# Ras-related protein Rab-9B (Rab9b), Mus musculus

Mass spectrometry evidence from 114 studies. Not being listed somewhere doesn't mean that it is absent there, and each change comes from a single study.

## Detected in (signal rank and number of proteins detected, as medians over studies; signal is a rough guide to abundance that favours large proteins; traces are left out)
- hypothalamus	rank 1100 of 6000 (7 studies, 470 to 1300)
- midbrain	rank 1300 of 5100 (1 study)
- primary neurons	rank 2100 of 9200 (1 study)
- cortex	rank 1800 of 6700 (1 study)
- nucleus accumbens	rank 1800 of 5400 (1 study)
- cultured hippocampal neurons	rank 1600 of 4400 (1 study)
- hippocampal neurons	rank 2200 of 7300 (2 studies, 1600 to 2700)
- MIN6 cells	rank 2500 of 8300 (1 study)
- ventral tegmental area	rank 1600 of 3200 (1 study)
- cortical neurons	rank 2100 of 5400 (6 studies, 1000 to 4700)
- cerebral cortex	rank 2400 of 6800 (6 studies, 1700 to 3600)
- corpus callosum	rank 2200 of 5100 (2 studies, 1900 to 2500)
- spinal cord	rank 2400 of 5400 (2 studies, 1600 to 3100)
- thalamus	rank 3100 of 8800 (1 study)
- hippocampus	rank 2400 of 5000 (27 studies, middle half 1700 to 2900)
- brain	rank 2700 of 6000 (26 studies, middle half 2000 to 3000)
- microglia	rank 3100 of 7800 (2 studies, 1700 to 4500)
- prefrontal cortex	rank 2800 of 6200 (3 studies, 2600 to 4000)
- dorsal root ganglion	rank 3500 of 7900 (3 studies, 1900 to 5200)
- hippocampal CA pyramidal cell layer	rank 2500 of 3800 (1 study)
- striatum	rank 3200 of 6100 (6 studies, 1600 to 3900)
- forebrain excitatory neurons	rank 2800 of 4700 (1 study)
- dentate gyrus granule cell layer	rank 2600 of 3700 (1 study)
- pluripotent stem cells	rank 3600 of 7000 (1 study)
- MII oocytes	rank 3100 of 5200 (2 studies, 2600 to 3600)
- dentate gyrus	rank 3000 of 4700 (1 study)
- cerebellum	rank 3600 of 6500 (4 studies, 2200 to 4200)
- sciatic nerve	rank 3800 of 5800 (2 studies, 2700 to 5000)
- pancreatic islets	rank 4900 of 8400 (3 studies, 3900 to 5000)
- forebrain	rank 5100 of 7600 (1 study)

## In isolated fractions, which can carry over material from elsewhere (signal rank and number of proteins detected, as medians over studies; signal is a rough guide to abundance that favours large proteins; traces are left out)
- brain and spinal cord, myelin	rank 750 of 4400 (1 study)
- striatum synaptosomes, synaptosomes	rank 580 of 2500 (1 study)
- brain, extracellular vesicles	rank 1000 of 3700 (1 study)
- cortical neuron soma, soma	rank 1400 of 5800 (1 study)
- cerebral cortex, synaptoneurosomes	rank 2000 of 8600 (1 study)
- hippocampus, synaptosomes	rank 2400 of 8100 (1 study)

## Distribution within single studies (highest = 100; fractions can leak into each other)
- dorsal spinal cord 100, dorsal root ganglion 69, sciatic nerve 33

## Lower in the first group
- spared nerve injury vs sham surgery, 14 days after — sciatic nerve of 4-week-old male mice — 1.6-fold (n=6)

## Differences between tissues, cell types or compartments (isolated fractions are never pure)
- brain capillary fraction vs whole brain lysate — Mus musculus — quantified only in whole brain (n=4)
- isolated brain endothelial cells vs full brain tissue — Mus musculus — 1.7-fold lower (n=4)